# Macaca mulatta Amyloid-beta A4 protein (APP)

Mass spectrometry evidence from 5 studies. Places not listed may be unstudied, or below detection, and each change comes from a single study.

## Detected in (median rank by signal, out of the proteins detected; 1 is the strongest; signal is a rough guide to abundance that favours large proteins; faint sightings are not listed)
  cerebrospinal fluid  no. 56 of 750 (1 study)
  seminal plasma  no. 220 of 1600 (1 study)
  aqueous humor  no. 85 of 170 (1 study)
  hippocampus  no. 1100 of 5800 (1 study)
  frontal pole  no. 1200 of 6000 (1 study)
  supramarginal gyrus  no. 1300 of 6200 (1 study)
  superior temporal gyrus  no. 1500 of 6000 (1 study)
  hypothalamus  no. 2200 of 6100 (1 study)
  lung  no. 2200 of 6200 (1 study)
  aortic arch  no. 2600 of 4800 (1 study)
  skin of back  no. 2900 of 5300 (1 study)
  kidney  no. 3300 of 5900 (1 study)
  adrenal gland  no. 3800 of 7100 (1 study)
  cecum  no. 3700 of 6500 (1 study)
  ileocecum  no. 3500 of 5300 (1 study)
  pituitary gland  no. 4300 of 7200 (1 study)
  duodenum  no. 4000 of 5900 (1 study)

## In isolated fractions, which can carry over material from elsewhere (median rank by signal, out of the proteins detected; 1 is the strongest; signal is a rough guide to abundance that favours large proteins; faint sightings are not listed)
  amniotic fluid, depleted of abundant proteins  no. 200 of 1300 (1 study)

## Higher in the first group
  gestation day 135 vs day 85 [albumin-depleted amniotic fluid from pregnant rhesus macaques]: 1.6× (n=7)
  elderly (23-27 years) vs juvenile (3 years) [aortic arch of female rhesus macaques]: 2× (n=4)

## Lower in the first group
  rejection ongoing vs surviving non-rejected graft [aqueous humor of rhesus macaques with porcine corneal xenografts]: 3× (n=5)